# Bos taurus TMX1, Thioredoxin-related transmembrane protein 1

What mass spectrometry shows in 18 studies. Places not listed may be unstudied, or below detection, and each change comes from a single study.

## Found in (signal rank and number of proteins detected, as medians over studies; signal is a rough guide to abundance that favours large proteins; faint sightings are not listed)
- myoblasts  no. 440 of 4800 (1 study)
- testis  no. 500 of 4400 (1 study)
- cumulus cells  no. 380 of 2100 (1 study)
- 8-12 cell embryo  no. 340 of 1600 (1 study)
- embryo  no. 390 of 1700 (1 study)
- 4-6 cell embryo  no. 400 of 1600 (1 study)
- soft palate epithelial cells (Bos taurus with Foot-and-mouth disease virus)  no. 520 of 2400 (1 study)
- oocytes  no. 340 of 700 (2 studies, 220 to 460)
- MDBK cells (Bos taurus with Caprine alphaherpesvirus 1)  no. 780 of 3100 (1 study)
- MDBK cells  no. 830 of 3100 (1 study)
- blastocyst  no. 750 of 2200 (2 studies, 570 to 930)
- granulosa cells  no. 1100 of 4100 (1 study)
- peripheral blood lymphocytes  no. 1000 of 1900 (1 study)
- milk somatic cells  no. 1000 of 1500 (1 study)
- rumen epithelium  no. 1600 of 3000 (1 study)
- anterior pituitary  no. 2000 of 3800 (1 study)
- kidney  no. 2600 of 5200 (1 study)
- arcuate nucleus  no. 2400 of 4300 (1 study)

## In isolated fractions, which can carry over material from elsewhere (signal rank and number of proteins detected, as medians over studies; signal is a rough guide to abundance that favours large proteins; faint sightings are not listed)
- rod outer segments, membranes  no. 810 of 2900 (1 study)

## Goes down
- blastocyst vs 8-12 cell stage [pools of 4 in vivo-developed embryos from Holstein donor cows]: 3x (n=4)